# Metabolites detected in cardiac blood serum of pregnant C57BL/6 mice at E17.5

Cardiac blood was taken from pregnant mice at day 17.5 of gestation and profiled with a targeted gas chromatography–mass spectrometry panel of small metabolites. These mothers carry the Eed floxed allele without oocyte deletion and so produce wild-type oocytes. They are the control mothers in a study of how loss of EED, a Polycomb Repressive Complex 2 subunit needed for H3K27me3-dependent imprinting, in the oocyte affects placental and fetal growth.

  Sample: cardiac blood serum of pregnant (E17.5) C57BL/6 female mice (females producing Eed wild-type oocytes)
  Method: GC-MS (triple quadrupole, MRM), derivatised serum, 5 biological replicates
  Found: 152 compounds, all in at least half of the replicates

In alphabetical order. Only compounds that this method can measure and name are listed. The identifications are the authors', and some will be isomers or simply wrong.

  1,5-Anhydrosorbitol
  1-Hexadecanol
  2-Aminobutyric acid
  2-Aminopimelic acid
  2-Deoxyribose
  2-Hydroxy-3-methylbutyric acid
  2-Hydroxybutyric acid
  2-Hydroxyglutaric acid
  2-Hydroxyisobutyric acid
  2-Oxoglutaric acid
  2-Oxoisovaleric acid
  2-Phosphoglyceric acid
  3-Hydroxybutyric acid
  3-Hydroxyglutaric acid
  3-Hydroxyisobutyric acid
  3-Hydroxyisovaleric acid
  3-Methyl-2-oxovaleric acid
  3-Phosphoglyceric acid
  4-Hydroxybenzoic acid
  4-Hydroxyproline
  5-Aminopentanoic acid
  Acetoacetic acid
  Acetylglycine
  Adenine
  Alanine
  Aminoadipic acid
  Arabinose
  Arabitol
  Arachidonic acid
  Arginine
  Asparagine
  Aspartic acid
  Azelaic acid
  Benzoic acid
  beta-Alanine
  Cadaverine
  Capric acid
  Caproic acid
  Caprylic acid
  Cholesterol
  cis-Aconitic acid
  Citramalic acid
  Citric acid
  Creatinine
  Cysteine
  Cytosine
  Dihydrouracil
  Dimethylglycine
  Elaidic acid
  EPA
  Erythritol
  Erythrulose
  Ethanolamine
  Fructose
  Fucose
  Fumaric acid
  GABA
  Glucaric acid
  Gluconic acid
  Glucose
  Glucose 6-phosphate
  Glucuronic acid
  Glutamic acid
  Glutamine
  Glutaric acid
  Glutathione
  Glyceric acid
  Glycerol
  Glycerol 3-phosphate
  Glycine
  Glycolic acid
  Glycyl-glycine
  Glyoxylic acid
  Guanine
  Heptadecanoic acid
  Homoserine
  Hypotaurine
  Hypoxanthine
  Isocitric acid
  Isoleucine
  Lactic acid
  Lauric acid
  Leucine
  Linoleic acid
  Lysine
  Maleic acid
  Malic acid
  Malonic acid
  Mannitol
  Methionine
  Methylmalonic acid
  MG O-18:0
  myo-Inositol
  Myristic acid
  N-Acetylalanine
  N-Acetylaspartic acid
  N-Acetylglutamic acid
  N-Acetylglutamine
  N-Acetylserine
  N-Formylmethionine
  Nicotinamide
  Nicotinic acid
  Nonanoic acid
  Norepinephrine
  Octadecanol
  Oleic acid
  Ornithine
  Oxalic acid
  Palmitic acid
  Palmitoleic acid
  Pantothenic acid
  Phenylalanine
  Phenyllactic acid
  Phosphoenolpyruvic acid
  Phosphoethanolamine
  Phosphoric acid
  Pipecolic acid
  Proline
  Putrescine
  Pyroglutamic acid
  Pyruvic acid
  Ribitol
  Ribose
  Sedoheptulose
  Sedoheptulose 7-phosphate
  Serine
  Serotonin
  Sorbitol
  Sorbose
  Stearic acid
  Succinic acid
  Tagatose
  Taurine
  Threitol
  Threonic acid
  Threonine
  Thymidine
  Thymine
  Trehalose
  Tryptamine
  Tryptophan
  Tyramine
  Tyrosine
  Uracil
  Urea
  Ureidopropionic acid
  Uridine
  Valine
  Xanthine
  Xylitol
  Xylose
  Xylulose

Detected compounds span amino acids, organic acids of glycolysis and the TCA cycle, ketone bodies such as 3-hydroxybutyrate and acetoacetate, sugars and polyols, free fatty acids and sterols. The list records presence in a targeted panel and is not ordered by abundance. Plant sterols and sugars such as stigmasterol and sucrose likely come from the chow diet.